Title: Bos taurus EH-domain containing 2 (EHD2)

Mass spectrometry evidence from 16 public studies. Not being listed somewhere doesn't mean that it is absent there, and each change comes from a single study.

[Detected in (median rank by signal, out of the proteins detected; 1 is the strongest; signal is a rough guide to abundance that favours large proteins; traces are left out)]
• rumen epithelium — rank 180 of 3000 (1 study)
• foodcrust — rank 65 of 230 (1 study)
• arcuate nucleus — rank 390 of 4300 (1 study)
• kidney — rank 670 of 5200 (1 study)
• endometrial epithelial cells — rank 390 of 1700 (1 study)
• myoblasts — rank 690 of 4800 (1 study)
• skeletal muscle — rank 310 of 940 (1 study)
• MDBK cells — rank 630 of 3100 (1 study)
• granulosa cells — rank 730 of 4100 (1 study)
• testis — rank 810 of 4400 (1 study)
• submandibular gland — rank 730 of 3100 (1 study)
• MDBK cells (Bos taurus with Caprine alphaherpesvirus 1) — rank 740 of 3100 (1 study)
• longissimus thoracis muscle — rank 350 of 600 (1 study)
• corpus luteum — rank 790 of 1700 (1 study)
• anterior pituitary — rank 1500 of 3800 (1 study)

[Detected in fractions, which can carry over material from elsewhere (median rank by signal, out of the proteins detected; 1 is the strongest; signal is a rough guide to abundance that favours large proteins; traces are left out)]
• heart, mitochondria — rank 290 of 3500 (1 study)
• oviduct, decellularized extracellular matrix — rank 470 of 2500 (1 study)
• ovarian medulla, decellularized extracellular matrix — rank 490 of 2200 (1 study)
• endometrium, decellularized extracellular matrix — rank 570 of 1900 (1 study)

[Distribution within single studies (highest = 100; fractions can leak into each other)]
• oviduct decellularized extracellular matrix 100, ovarian medulla decellularized extracellular matrix 81, endometrium decellularized extracellular matrix 57, ovarian cortex decellularized extracellular matrix 44

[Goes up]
• primary bovine myoblast lines derived from skeletal muscle and expanded in culture; conventional differentiation medium vs undifferentiated myoblasts in myoblast medium: 2.6x (n=2)

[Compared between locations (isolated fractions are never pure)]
• Bos taurus decellularized extracellular matrix; ovarian cortex vs ovarian medulla: 1.8x lower (n=10)